# Mus musculus KICSTOR subunit 2 (Kics2)

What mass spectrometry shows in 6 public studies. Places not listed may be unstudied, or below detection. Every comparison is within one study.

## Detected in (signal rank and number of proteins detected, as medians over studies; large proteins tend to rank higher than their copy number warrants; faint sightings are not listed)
  femur; no. 2800 of 6200 (1 study)
  testis; no. 4800 of 7200 (1 study)
  liver; no. 6600 of 11000 (1 study)
  brain; no. 6500 of 10000 (2 studies, 6200 to 6800)
  kidney; no. 6800 of 11000 (1 study)

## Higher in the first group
  membrane fraction of bone marrow cells from INR leukemic mice co-cultured with bone marrow endothelial cells | Compound 27 Elovl1 inhibitor (7 days) vs vehicle | 1.8x (n=3)

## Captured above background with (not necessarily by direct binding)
  anti-HA pull-downs from immortalized mouse embryonic fibroblasts | LysoTag lysosome IP vs mock IP, wild-type VPS35 | quantified only in WT lysosome IP (n=6)
  anti-HA pull-downs from immortalized mouse embryonic fibroblasts | LysoTag lysosome IP vs mock IP, VPS35 D620N | quantified only in D620N lysosome IP (n=6)